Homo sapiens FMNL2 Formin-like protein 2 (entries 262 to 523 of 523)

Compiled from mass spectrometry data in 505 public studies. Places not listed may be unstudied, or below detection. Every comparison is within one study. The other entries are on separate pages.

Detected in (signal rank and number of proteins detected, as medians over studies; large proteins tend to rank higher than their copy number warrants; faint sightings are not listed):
- heart left ventricle [rank 3800 of 6800 (2 studies, 2200 to 5300)]
- kidney [rank 3700 of 6400 (1 study)]
- DKFZ-BT66 cells [rank 3500 of 5700 (1 study)]
- hTERT RPE-1 cells [rank 4000 of 7100 (1 study)]
- A549-ACE2 cells (Homo sapiens with Severe acute respiratory syndrome coronavirus 2) [rank 3700 of 6300 (1 study)]
- HFFF-TERT fibroblasts (Homo sapiens with Vaccinia virus) [rank 3900 of 6900 (2 studies, 3300 to 4500)]
- pancreatic stroma [rank 3400 of 5300 (1 study)]
- A549-ACE2 cells [rank 3800 of 6300 (1 study)]
- IGROV1 cells [rank 3400 of 5200 (1 study)]
- umbilical vein endothelial cells [rank 3800 of 6500 (1 study)]
- HEK293T cells [rank 4100 of 7400 (10 studies, middle half 3700 to 4600)]
- CaOV3 cells [rank 3400 of 5000 (1 study)]
- skin organoid epidermis [rank 4000 of 7100 (1 study)]
- melanoma [rank 4100 of 7400 (2 studies, 3800 to 4400)]
- low-grade serous ovarian carcinoma cell lines [rank 3500 of 5500 (1 study)]
- colorectal tumor [rank 4300 of 8000 (2 studies, 4000 to 4600)]
- neural stem cells [rank 4400 of 8400 (2 studies, 3300 to 5500)]
- U251 cells [rank 4000 of 6600 (2 studies, 3500 to 4400)]
- stem cell-derived cerebral organoids [rank 3600 of 5600 (1 study)]
- HPAC cells [rank 3800 of 6100 (1 study)]
- BJ-5ta cells [rank 3900 of 6400 (1 study)]
- iPSC-derived midbrain progenitor cells [rank 4000 of 6700 (1 study)]
- PC-3 cells [rank 4200 of 7500 (5 studies, 1800 to 4400)]
- HaCaT cells [rank 4500 of 8400 (3 studies, 2900 to 4700)]
- colorectal cancer organoids [rank 3900 of 6400 (1 study)]
- MDA-MB-231-LM2 cells [rank 3700 of 5600 (1 study)]
- HCT116 cells [rank 4300 of 7700 (6 studies, 3100 to 5600)]
- iPSC-derived endothelial cells [rank 4100 of 6700 (1 study)]
- cultured cancer cells [rank 4500 of 8300 (1 study)]
- transplanted colon organoids [rank 4100 of 6700 (1 study)]
- choroid plexus organoids [rank 3900 of 6300 (1 study)]
- DLD-1 cells [rank 4800 of 9300 (2 studies, 3900 to 5700)]
- NCI-H929 cells [rank 4600 of 8500 (1 study)]
- 1321N1 cells [rank 5200 of 11000 (1 study)]
- MFM223 and MDA-MB-231 cells [rank 4200 of 6900 (1 study)]
- SK-MEL-2 cells [rank 4100 of 6600 (1 study)]
- Hep3B2.1-7 cells [rank 4100 of 6600 (1 study)]
- A375R cells [rank 3800 of 5600 (1 study)]
- HFFF-TERT fibroblasts [rank 4200 of 6900 (2 studies, 3800 to 4600)]
- induced pluripotent stem cells [rank 4500 of 7800 (10 studies, middle half 3000 to 4900)]
- exocrine pancreas parenchyma [rank 3900 of 5900 (1 study)]
- 1BR3-hTERT cells [rank 4400 of 7400 (1 study)]
- tumor [rank 4100 of 6200 (1 study)]
- colon organoids [rank 4500 of 7500 (1 study)]
- iPSC-derived cardiac cells [rank 4300 of 6800 (1 study)]
- lung tumor [rank 4300 of 6800 (2 studies, 4000 to 4600)]
- HT-29 cells [rank 4500 of 7500 (3 studies, 1300 to 4800)]
- MD55A3 cells [rank 4600 of 7700 (1 study)]
- OPM-2 cells [rank 4700 of 8100 (1 study)]
- Caco-2 cells (Homo sapiens with Severe acute respiratory syndrome coronavirus 2) [rank 4100 of 6100 (2 studies, 3300 to 5000)]
- Ishikawa cells [rank 4400 of 6800 (1 study)]
- osteoblasts [rank 4500 of 7100 (1 study)]
- MCF7 cells [rank 4800 of 8000 (4 studies, 3800 to 5300)]
- SW620 cells [rank 4400 of 6800 (3 studies, 3300 to 4400)]
- cultured breast cell line [rank 4500 of 6900 (1 study)]
- hESC-derived organoids [rank 4600 of 7200 (1 study)]
- mesangial cells [rank 4500 of 6800 (1 study)]
- DAOY cells [rank 4600 of 7000 (1 study)]
- Huh7 cells [rank 4800 of 7800 (6 studies, 2400 to 6800)]
- KM12SM cells [rank 4500 of 6700 (1 study)]
- Merkel cell carcinoma xenograft tumor (Homo sapiens with Mus musculus) [rank 5700 of 11000 (1 study)]
- BLM cells [rank 4900 of 7700 (1 study)]
- organotypic epidermis [rank 4500 of 6700 (1 study)]
- HAP1 cells [rank 4900 of 7900 (2 studies, 4200 to 5600)]
- neural progenitor cells [rank 4800 of 7300 (3 studies, 3800 to 5300)]
- IMR-90 cells [rank 4900 of 7500 (1 study)]
- A431 cells [rank 5100 of 7900 (1 study)]
- T-REx-293 cells [rank 5400 of 8900 (1 study)]
- thoracic aorta [rank 4800 of 6800 (1 study)]
- giant cell tumor of bone cells [rank 4900 of 7000 (1 study)]
- SK-MEL-147 cells [rank 5300 of 8000 (1 study)]
- MM.1S cells [rank 5500 of 8300 (1 study)]
- LP-1 cells [rank 5600 of 8100 (1 study)]
- HMC3 cells [rank 5600 of 8200 (1 study)]
- HEK293 Flp-In cells [rank 5700 of 8400 (1 study)]

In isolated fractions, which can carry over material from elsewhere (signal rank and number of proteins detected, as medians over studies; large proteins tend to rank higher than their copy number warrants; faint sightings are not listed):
- spinal cord, synaptoneurosomes [rank 110 of 5500 (1 study)]
- cerebral cortex, synaptoneurosomes [rank 230 of 5400 (1 study)]
- PANC-1 cells, extracellular vesicles [rank 220 of 2500 (1 study)]
- fetal cortex cerebroids, insoluble extracellular matrix fraction [rank 280 of 2500 (1 study)]
- brain, sarkosyl-insoluble fraction [rank 280 of 2500 (1 study)]
- brain white matter, myelin [rank 380 of 4600 (1 study)]
- fetal cortex cerebroids, soluble ECM fraction [rank 340 of 2800 (1 study)]
- iPSC-derived astrocytes, extracellular vesicles [rank 390 of 3600 (1 study)]
- iPSC-derived astrocytes, extracellular vesicles (Homo sapiens with JC polyomavirus) [rank 520 of 3600 (1 study)]
- cingulate gyrus, sarkosyl-insoluble fraction [rank 320 of 1100 (1 study)]
- A549 cells, early endosomes (Homo sapiens with Influenza A virus) [rank 840 of 7400 (1 study)]
- LAPC-4 cells, extracellular vesicles [rank 740 of 5600 (1 study)]
- HEK293T cells, lysosomes [rank 520 of 2700 (1 study)]
- cardiac progenitor cells, extracellular vesicles [rank 370 of 1300 (1 study)]
- white matter, extracellular vesicles [rank 690 of 3500 (1 study)]
- Expi293F cells, extracellular vesicles [rank 740 of 2900 (1 study)]
- angular gyrus, Sarkosyl-soluble fraction [rank 1000 of 4000 (1 study)]
- NB-EBC1 cells, plasma membrane [rank 1200 of 5000 (1 study)]
- neuroblastoma xenograft, plasma membrane [rank 1100 of 4300 (1 study)]
- NBL-S cells, plasma membrane [rank 1200 of 4800 (1 study)]
- NLF cells, plasma membrane [rank 1200 of 4300 (1 study)]
- A549 cells, late endosomes (Homo sapiens with Influenza A virus) [rank 1600 of 7200 (1 study)]
- fibroblasts, organelles (Homo sapiens with Murine respirovirus) [rank 1500 of 6700 (1 study)]
- fibroblasts, organelles [rank 1600 of 6700 (1 study)]
- angular gyrus, sarkosyl-insoluble fraction [rank 1800 of 7500 (1 study)]

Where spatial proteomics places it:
- plasma membrane (UniProt gives cytoplasm) [Flp-In 293 cells, HCC827 cells, NCI-H322 cells, U251 cells, A549 cells]

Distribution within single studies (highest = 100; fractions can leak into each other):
- thyroid cancer cells 100, biliary tract cancer cell lines 96, central nervous system cancer cell lines 72, pleura cancer cell lines 55, down to prostate cancer cell lines 17
- HCC1937 cells 100, HCC1187 cells 81, BT-549 cells 81, HCC1569 cells 53, down to SK-BR-3 cells 25
- HCC1143 cells 100, MDA-MB-157 cells 78, HCC38 cells 75, CAL-51 cells 58, down to T47D cells 26
- Kupffer cells 100, liver sinusoidal endothelial cells 45, hepatic stellate cells 31, hepatocytes 10
- induced pluripotent stem cells 100, RKO cells 95, HT-29 cells 33
- RPMI-7951 cells 100, SH-4 cells 80, A375 cells 77, G-361 cells 56, down to SK-MEL-3 cells 20
- SEM cells 100, Kasumi-2 cells 89, 697 cells 75, RCH-ACV cells 60, down to MOLT-4 cells 11
- fractions of trophectoderm stem cells: extracellular vesicles 100, nanovesicles 7, whole 5
- RPE1 cells 100, HCT116 cells 34, HEK293T cells 33, U2OS cells 20
- SNU-387 cells 100, HepG2 cells 82, HLE cells 45, HLF cells 35, down to PLC/PRF/5 cells 7
- NCI-H2030 cells 100, NCI-H1975 cells 58, SK-MEL-2 cells 46, BLM cells 33, down to LPS141 cells 18
- MIA PaCa-2 cells 100, SW1990 cells 94, AsPC-1 cells 71, PANC-1 cells 41, down to Panc 10.05 cells 22
- HepG2 cells 100, GAMG cells 58, A549 cells 17, HEK293 cells 14, down to Jurkat cells 2
- SNU-387 cells 100, HepG2 cells 83, HLE cells 46, HLF cells 35, down to PLC/PRF/5 cells 7
- SK-OV-3 cells 100, JHOC-5 cells 69, ES-2 cells 56, CaOV3 cells 54, down to NIH:OVCAR-3 cells 35
- NOMO-1 cells 100, MOLM-16 cells 65, K562 cells 37
- fractions of MDA-MB-231 cells: small extracellular vesicles 100, large extracellular vesicles 60, motile vesicles 43, blebbisomes 37

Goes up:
- human acute myeloid leukaemia cells | TGS1 knockdown vs control shRNA | 1.6-fold (n=3)
- chromatin fraction of human BLaER1 cells | 24 h after induction vs uninduced, both DMSO vehicle | 2.1-fold (n=3)
- human BxPC-3 pancreatic ductal adenocarcinoma cells | RS-35d (20 µM, 24 h) vs DMSO vehicle | 7.3-fold (n=3)
- human C3A hepatocellular carcinoma cells | 3D culture vs 2D culture | 2.1-fold (n=3)
- human cerebral organoids derived from stem cells | day 70 vs day 0 of differentiation | 1.4-fold (n=4)
- 10-week cortical organoids differentiated from human induced pluripotent stem cells vs human induced pluripotent stem cells (UCLiOO017-A-1 line) | cortical organoids (IDMA medium) vs undifferentiated iPSCs | 9.6-fold (n=3)
- 10-week cortical organoids differentiated from human induced pluripotent stem cells vs human induced pluripotent stem cells (UCLiOO017-A-1 line) | cortical organoids (BrainPhys medium) vs undifferentiated iPSCs | 10-fold (n=3)
- cultured human cells (FamB set) | Torin vs DMSO | 1.8-fold (n=4)
- human neural stem cells differentiated in culture for 14 days vs human neural stem cells in culture | 14 days of differentiation (PBS) vs undifferentiated | 1.6-fold (n=3)
- embryoid bodies differentiated from human HS980 embryonic stem cells vs human HS980 embryonic stem cells | embryoid body differentiation vs undifferentiated stem cells | 1.4-fold (n=3)
- human EW-3 Ewing sarcoma cells with doxycycline-inducible EWSR1-ERG shRNA | doxycycline-induced EWSR1-ERG knockdown vs untreated | 1.7-fold (n=3)
- human HCC827 lung adenocarcinoma cells | gefitinib-resistant HCC827/GR vs parental HCC827 | 3-fold (n=3)
- human HEK293T cells | cPDS vs untreated | 1.5-fold (n=5)
- hepatic progenitor cells (day 9 of differentiation) derived from human embryonic stem cells | HNF4A DNA-binding domain deletion vs wild type, at day 9 | 3.3-fold (n=4)
- human HepG2 cells | simvastatin (25 µM, 48 h) vs vehicle control | quantified only in simvastatin (n=3, technical repeats)
- human HMC3 microglial cells | Torin2 (24 h) vs DMSO | 1.5-fold (n=3)
- human HT-1080 fibrosarcoma cells | miR-940 overexpression vs control pre-miR transfection | 2.5-fold (n=4)
- human HT-1080 cells | PSTK knockout vs wild type | 2.5-fold (n=5)
- human HT-1080 cells | PSTK knockout vs wild type, both treated with BSO | 2.2-fold (n=5)
- human hiPSC-derived Ngn2-induced neurons vs human hiPSCs | Ngn2-induced neurons (18 days) vs hiPSCs | 5.3-fold (n=2)
- H9 human embryonic stem cells differentiating into induced neurons by NGN2 induction | day 2 vs day 0 of neuronal differentiation | 1.7-fold (n=2)
- H9 human embryonic stem cells differentiating into induced neurons by NGN2 induction | day 4 vs day 0 of neuronal differentiation | 2.7-fold (n=2)
- H9 human embryonic stem cells differentiating into induced neurons by NGN2 induction | day 6 vs day 0 of neuronal differentiation | 3.5-fold (n=2)
- H9 human embryonic stem cells differentiating into induced neurons by NGN2 induction | day 8 vs day 0 of neuronal differentiation | 2.7-fold (n=2); this study has 2 more such comparisons
- human iPSC-derived NGN2-induced glial-free excitatory neurons (igNeurons) differentiated from iPSCs | 9 days of differentiation vs undifferentiated iPSCs | 8.6-fold (n=3)
- human iPSC-derived NGN2-induced glial-free excitatory neurons (igNeurons) differentiated from iPSCs | day 40 neurons vs undifferentiated iPSCs | 5.8-fold (n=3)
- human iPSC-derived cells carrying doxycycline-inducible NGN2, cultured feeder-free | day 7 of neuronal induction vs undifferentiated iPSCs | 6.9-fold (n=3)
- human iPSC-derived cells carrying doxycycline-inducible NGN2, cultured feeder-free | day 14 of neuronal induction vs undifferentiated iPSCs | 5.3-fold (n=3)
- human induced pluripotent stem cells 201B7 vs human dermal fibroblasts HDF1388 in culture | iPSC 201B7 vs parental dermal fibroblasts | quantified only in iPSC (n=3)
- human KOLF2.1J iPSCs differentiated into neurons in culture | day 3 of neuronal differentiation vs undifferentiated iPSCs | 3-fold (n=5)
- human KOLF2.1J iPSCs differentiated into neurons in culture | day 7 of neuronal differentiation vs undifferentiated iPSCs | 3.8-fold (n=5)
- human KOLF2.1J iPSCs differentiated into neurons in culture | day 10 of neuronal differentiation vs undifferentiated iPSCs | 2.9-fold (n=5)
- human KOLF2.1J iPSCs differentiated into neurons in culture | day 14 of neuronal differentiation vs undifferentiated iPSCs | 2.7-fold (n=5); this study has 2 more such comparisons
- human NGN3-inducible iPSC-derived neurons (NGN3m line) differentiated in culture | day 1 vs day 0 of doxycycline-induced NGN3 differentiation | 2.5-fold (n=3)
- human NGN3-inducible iPSC-derived neurons (NGN3m line) differentiated in culture | day 3 vs day 0 of doxycycline-induced NGN3 differentiation | 4.9-fold (n=3)
- human NGN3-inducible iPSC-derived neurons (NGN3m line) differentiated in culture | day 5 vs day 0 of doxycycline-induced NGN3 differentiation | 13-fold (n=3)
- human NGN3-inducible iPSC-derived neurons (NGN3m line) differentiated in culture | day 5 vs day 3 of doxycycline-induced NGN3 differentiation | 2.5-fold (n=3)
- human Ff-I01 iPSCs differentiated into hepatocyte-like cells in 2D culture | day 13 of differentiation vs day 0 iPSCs | 1.4-fold (n=3)
- kidney organoids differentiated from human induced pluripotent stem cells | day 34 vs day 22 of differentiation | 4.5-fold (n=3)
- human LUHMES cells differentiated towards neurons in culture | day 15 of differentiation vs day 0, wild type | 4.1-fold (n=3)
- human MDA-MB-231 breast cancer cells | palbociclib (7 days) vs DMSO, in serum-containing medium | 1.6-fold (n=2)
- human MDA-MB-231 breast cancer cells | palbociclib (7 days) vs DMSO, serum-free medium for the last 24 h | 1.5-fold (n=3)
- hSYN1::dTomato-positive cells FACS-sorted from telencephalic organoids grown from human H9 dual reporter stem cells | day 120 vs day 40 in hSYN1::dTomato+ neurons | 1.4-fold (n=3)
- human OCI-Ly18 diffuse large B cell lymphoma cells | EZH2 inhibitor vs DMSO | 2-fold (n=4)
- human OCI-Ly18 diffuse large B cell lymphoma cells | DOT1L inhibitor plus EZH2 inhibitor vs DMSO | 1.7-fold (n=4)
- human OCI-Ly8 diffuse large B cell lymphoma cells | EZH2 inhibitor vs DMSO | 2.2-fold (n=4)
- human PC3 prostate cancer cells vs human RWPE-1 benign prostate epithelial cells | PC3 prostate cancer cells vs benign RWPE-1 cells, both in MEM | 2.9-fold (n=3)
- human PC3 cells | compound T (48 h) vs DMSO | 1.7-fold (n=3)
- human ReNcell neural stem cells differentiated into neurons | day 3 vs day 0 of neuronal induction, 2D culture | 1.8-fold (n=2)
- human ReNcell neural stem cells differentiated into neurons | day 8 vs day 0 of neuronal induction, 2D culture | 2.3-fold (n=2)
- human ReNcell neural stem cells differentiated into neurons | day 18 vs day 0 of neuronal induction, 2D culture | 2.1-fold (n=2)
- human ReNcell neural stem cells differentiated into neurons | day 3 vs day 0 of neuronal induction, 3D culture | 1.6-fold (n=2); this study has 2 more such comparisons
- human SH-SY5Y neuroblastoma cells | retinoic acid in 10% FBS for 6 days vs undifferentiated | 1.7-fold (n=3)
- human SH-SY5Y neuroblastoma cells | retinoic acid then retinoic acid plus TPA in 10% FBS for 6 days vs undifferentiated | 2-fold (n=3)
- human SH-SY5Y neuroblastoma cells | retinoic acid in 3% FBS for 6 days vs undifferentiated | 1.6-fold (n=3)
- human SH-SY5Y neuroblastoma cells | retinoic acid then retinoic acid plus TPA in 3% FBS for 6 days vs undifferentiated | 1.6-fold (n=3)
- human SW620 colorectal adenocarcinoma cells vs human SW480 colorectal adenocarcinoma cells | SW620 vs SW480 cells | 1.6-fold (n=3)
- PMA-differentiated human THP-1 macrophages vs human THP-1 cells | PMA-differentiated M0 macrophages vs undifferentiated THP-1 monocytes | quantified only in M0 (n=3)

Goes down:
- human 22Rv1 prostate cancer cells vs human RWPE-1 benign prostate epithelial cells | 22Rv1 prostate cancer cells vs benign RWPE-1 cells, both in MEM | 1.6-fold (n=3)
- cultured human cells (FamB set) | Torin plus CK2 inhibitor vs Torin alone | 1.8-fold (n=4)
- human HEK293T cells | abasic-modified miR-34a vs negative control siRNA | 1.4-fold (n=5)
- human HT-1080 cells | NCGC-6782 (1 µM, 24 h) vs DMSO | 1.7-fold (n=4)
- small extracellular vesicles from the supernatant of human iPSC-derived astrocytes | JC polyomavirus infection (day 14) vs mock infection | 1.8-fold (n=4)
- small extracellular vesicles from the supernatant of human iPSC-derived astrocytes | JC polyomavirus infection (day 21) vs mock infection | 2.3-fold (n=4)
- small extracellular vesicles from the supernatant of human iPSC-derived astrocytes | JC polyomavirus infection (day 28) vs mock infection | 2.2-fold (n=4)
- small extracellular vesicles from the supernatant of human iPSC-derived astrocytes | TNFα and IL-1β stimulation (14 days) vs unstimulated | 2.4-fold (n=5)
- human Ff-I01 iPSCs differentiated into hepatocyte-like cells in 2D culture | day 7 of differentiation vs day 0 iPSCs | 1.4-fold (n=3)
- human LNCaP prostate cancer cells vs human RWPE-1 benign prostate epithelial cells | LNCaP prostate cancer cells vs benign RWPE-1 cells, both in MEM | quantified only in RWPE-1 MEM (n=3)
- WHO grade I meningioma tumour tissue from patients | formalin-fixed paraffin-embedded vs fresh frozen preservation | 1.6-fold (n=8)
- human OMM2.5 uveal melanoma cells expressing Cas9 with a doxycycline-inducible CDS2 sgRNA | doxycycline-induced CDS2 knockout vs DMSO vehicle | 1.3-fold (n=3)
- human OV231 ovarian cancer cells | wheldone (1 µM, 24 h) vs DMSO | 1.7-fold (n=3)
- human induced pluripotent stem cell-derived retinal pigment epithelium monolayers | 12 h after enzymatic dissociation vs undissociated monolayer | 1.3-fold (n=3)
- human induced pluripotent stem cell-derived retinal pigment epithelium monolayers | 48 h after enzymatic dissociation vs undissociated monolayer | 1.5-fold (n=3)
- human SEM B-cell acute lymphoblastic leukemia cells carrying an auxin-inducible degron on CTCF | CTCF degradation by IAA (24 h) vs untreated | 1.4-fold (n=3)
- human U251 glioblastoma cells under continuous temozolomide treatment | temozolomide for 6 days vs untreated | 1.5-fold (n=5)
- human umbilical vein endothelial cells (HUVEC) cultured under flow or static conditions | laminar shear stress vs static | 1.6-fold (n=4)
- laser-microdissected formalin-fixed post-mortem human brain tissue | MS chronic inactive lesion vs control white matter | 4.6-fold (n=3)
- laser-microdissected formalin-fixed post-mortem human brain tissue | MS chronic inactive lesion vs MS periplaque white matter | 5.6-fold (n=3)

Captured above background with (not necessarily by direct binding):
- streptavidin pull-downs of biotinylated proteins from CD9-knockout human A549 lung epithelial cells | CD9-TurboID vs cytosolic TurboID, 30 min biotin | 16-fold (n=3)
- streptavidin pull-downs of biotinylated proteins from CD9-knockout human A549 lung epithelial cells | CD9-TurboID vs cytosolic TurboID, 60 min biotin | quantified only in CD9 uninfected 60 min (n=3)
- streptavidin pull-downs of miniTurbo proximity labelling in human Flp-In T-REx 293 cells | LYN-miniTurbo pull-down vs GFP-miniTurbo, both DMSO | 8.5-fold (n=3)
- streptavidin pull-downs from patient-derived glioblastoma culture U3047MG | endocytosed biotinylated capture vs control capture, hypoxia | quantified only in Endocytosed hypoxia (n=3)

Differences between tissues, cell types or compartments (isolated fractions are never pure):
- Homo sapiens A549 cells | late vs early endosomes, infected without amphotericin B | 1.9-fold lower (n=3)
- Homo sapiens | primary adipocytes vs stromal vascular fraction | 2.2-fold higher (n=7)
- extracellular vesicles isolated by density gradient from postmortem brain tissue of individuals with Alzheimer's disease | density fraction 8 vs fraction 1 | 1.9-fold lower (n=5)
- Homo sapiens cardiac progenitor cells extracellular vesicles | P1 subpopulation vs unfractionated bulk sEVs | 2.8-fold higher (n=4)
- Homo sapiens cardiac progenitor cells extracellular vesicles | P2 subpopulation vs unfractionated bulk sEVs | 2.6-fold higher (n=4)
- small extracellular vesicles from human cardiac progenitor cell cultures, SEC-separated | P3 vs P2 subpopulation | quantified only in P2 middle (n=4)
- cortical brain tissue of healthy adult humans | isolated cerebral vessels vs bulk cortical tissue | 4.8-fold lower (n=4)
- Homo sapiens | fibroblasts vs iPSCs | 1.5-fold lower (n=3)
- Homo sapiens HEK293F cells | nuclear fraction vs cytoplasmic fraction | 3.3-fold higher (n=4)
- human HEK293T cells expressing cleavable epitope-tagged REEP5 | microsomes vs cell lysate | 2-fold higher (n=3)
- human HEK293T cells expressing cleavable epitope-tagged SEC61b | microsomes vs cell lysate | 1.4-fold higher (n=3)
- Homo sapiens | HepG2 cells vs PH5CH hepatocytes | 5.8-fold higher (n=3)
- Homo sapiens | HLE cells vs PH5CH hepatocytes | 2.9-fold higher (n=3)
- Homo sapiens | HT-29 cells vs iPSCs | 2.9-fold lower (n=3)
- Homo sapiens iPSC-derived cortical neurons | neurites vs somata, wild-type ZNF804A | 1.7-fold higher (n=5)
- extracellular vesicles from conditioned medium of human Jurkat cells | 30,000 g pellet vs 10,000 g pellet | 1.9-fold higher (n=3)
- extracellular vesicles from conditioned medium of human Jurkat cells | 100,000 g pellet vs 10,000 g pellet | 2.9-fold higher (n=3)
- sorted cells of the IDH1-mutant astrocytoma-derived line LGG275 after growth factor withdrawal | CD44-negative GLAST-negative oligodendrocyte-like cells vs CD44-positive GLAST-positive astrocyte-like cells | 1.7-fold lower (n=3)
- Homo sapiens | liver sinusoidal endothelial cells vs hepatocytes | 4.7-fold higher (n=3)
- extracellular vesicles from human MDA-MB-231 breast cancer cells | MoVes vs small EVs | 2.2-fold lower (n=3)
- Homo sapiens | hSYN1::dTomato+ neurons vs SOX2::EGFP+ progenitors at day 60 | 1.4-fold higher (n=3)
- Homo sapiens | hSYN1::dTomato+ neurons vs SOX2::EGFP+ progenitors at day 90 | 1.4-fold higher (n=3)
- Homo sapiens | hSYN1::dTomato+ neurons vs SOX2::EGFP+ progenitors at day 120 | 1.7-fold higher (n=3)
- human SW480 colorectal cancer cells | small extracellular vesicles vs cell lysate | quantified only in SW480 sEV (n=3)
- human SW480 colorectal cancer cells | large extracellular vesicles vs cell lysate | quantified only in SW480 lEV (n=3)
- human SW620 colorectal cancer cells | small extracellular vesicles vs cell lysate | quantified only in SW620 sEV (n=3)
- human SW620 colorectal cancer cells | large extracellular vesicles vs cell lysate | quantified only in SW620 lEV (n=3)
- human SW620 colorectal cancer cells | small membrane-bound remnants vs cell lysate | quantified only in SW620 sMB-R (n=3)
- Homo sapiens trophectoderm stem cells | extracellular vesicles vs whole cell lysate | 22-fold higher (n=6)
- Homo sapiens white matter | purified myelin vs white matter homogenate | 2.2-fold higher (n=2)
- laser-microdissected formalin-fixed post-mortem human brain tissue | white matter vs cortex in control brain | 6.5-fold higher (n=3)

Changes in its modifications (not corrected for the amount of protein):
- K297 acetylation (Q96PY5): human HAP1 cells | MS-275 (3 µM, 24 h) vs untreated | 1.4-fold higher (n=3)
- K470 acetylation (Q96PY5): human HAP1 cells | HDAC3 knockout with catalytically inactive HDAC3 vs wild type | 2.7-fold higher (n=3)
- S1016 phosphorylation (Q96PY5): human BT-474 cells | 10% serum (10 min) vs untreated | 1.8-fold higher (n=4)
- S1016 phosphorylation (Q96PY5): human PANC-1 pancreatic carcinoma cells | vvDD-IL2 vaccinia virus infection vs mock | 1.4-fold higher (n=4)
- S1016 phosphorylation (Q96PY5): differentiated human SGBS adipocytes at day 12 | 2 µM rosiglitazone vs solvent control | 2.5-fold lower (n=4)
- S1016 phosphorylation (Q96PY5): differentiated human SGBS adipocytes at day 12 vs human SGBS preadipocytes | differentiated adipocytes (solvent) vs preadipocytes | quantified only in solvent (n=4)
- S1016 phosphorylation (Q96PY5): human skin-derived mast cells cultured from skin | SCF (8 min) vs untreated | quantified only in SCF 8 min (n=3)
- S1016 phosphorylation (Q96PY5): human pluripotent stem cells differentiating into cerebral organoids | 4 days vs 0 min of differentiation | 1.4-fold lower (n=4)
- S1018 phosphorylation (Q96PY5): human cardiac myocytes (HCM) in culture | 10% serum (10 min) vs untreated | 2.1-fold higher (n=4)
- S1018 phosphorylation (Q96PY5): human ML-1 cells | 10% serum (10 min) vs untreated | 3.4-fold higher (n=4)
- S171 phosphorylation (Q96PY5): differentiated human SGBS adipocytes at day 12 | 2 µM rosiglitazone vs solvent control | 2.2-fold lower (n=4)
- S171 phosphorylation (Q96PY5): differentiated human SGBS adipocytes at day 12 vs human SGBS preadipocytes | differentiated adipocytes (solvent) vs preadipocytes | 4-fold higher (n=4)
- S171 phosphorylation (Q96PY5): human pluripotent stem cells differentiating into cerebral organoids | 8 days vs 0 min of differentiation | 1.5-fold higher (n=4)
- S171 phosphorylation (Q96PY5): human SW837 colorectal cancer cells | MRTX1257 (24 h) vs DMSO | 1.8-fold lower (n=4)
- S171 phosphorylation (Q96PY5): human SW837 colorectal cancer cells | MRTX1257 (72 h) vs DMSO | 4-fold lower (n=4)
- S179 phosphorylation (Q96PY5): human MIA PaCa-2 cells | 10% serum (10 min) vs untreated | 6-fold higher (n=4)
- S188 phosphorylation (Q96PY5): human PANC-1 pancreatic carcinoma cells | vvDD-IL2 vaccinia virus infection vs mock | 2.1-fold higher (n=4)
- S205 phosphorylation (Q96PY5): human ML-1 cells | 10% serum (10 min) vs untreated | 3.3-fold higher (n=4)
- S205 phosphorylation (Q96PY5): human PANC-1 pancreatic carcinoma cells | vvDD-IL2 vaccinia virus infection vs mock | 1.4-fold higher (n=4)
- S406 phosphorylation (Q96PY5): human PANC-1 pancreatic carcinoma cells | vvDD-IL2 vaccinia virus infection vs mock | 1.7-fold lower (n=4)
- S677 phosphorylation (Q96PY5): human ML-1 cells | 10% serum (10 min) vs untreated | 4.3-fold higher (n=4)
- S678 phosphorylation (Q96PY5): human T24 bladder cancer cells | hypoxia and glucose deprivation vs normoxia and glucose-replete | 2-fold higher (n=3)
- S679 phosphorylation (Q96PY5): human cardiac myocytes (HCM) in culture | 10% serum (10 min) vs untreated | 1.6-fold lower (n=4)
- S679 phosphorylation (Q96PY5): human D425 medulloblastoma cells | bFGF (50 ng/ml, 5 min) vs PBS, both with C7 pretreatment | 1.5-fold lower (n=2)
- S679 phosphorylation (Q96PY5): human D425 medulloblastoma cells | bFGF (50 ng/ml, 5 min) vs PBS, both with Prostetin pretreatment | 1.3-fold lower (n=3)
- S679 phosphorylation (Q96PY5): human HaCaT cells | 10% serum (10 min) vs untreated | 1.5-fold lower (n=4)
- T450 phosphorylation (Q96PY5): human D425 medulloblastoma cells | Prostetin (250 nM, 1 h) vs DMSO, both stimulated with bFGF | 2.6-fold lower (n=3)
- T467 phosphorylation (Q96PY5): human D425 medulloblastoma cells | Prostetin (250 nM, 1 h) vs DMSO, both stimulated with bFGF | 3-fold lower (n=3)
- T480 phosphorylation (Q96PY5): human PANC-1 pancreatic carcinoma cells | vvDD-IL2 vaccinia virus infection vs mock | 1.8-fold higher (n=4)
- T92 phosphorylation (Q96PY5): human PANC-1 pancreatic carcinoma cells | vvDD-IL2 vaccinia virus infection vs mock | 1.6-fold higher (n=4)
- Y1044 phosphotyrosine (Q96PY5): human TMD8 lymphoma cells expressing BTK | pirtobrutinib vs DMSO in wild-type BTK cells | 1.4-fold higher (n=2)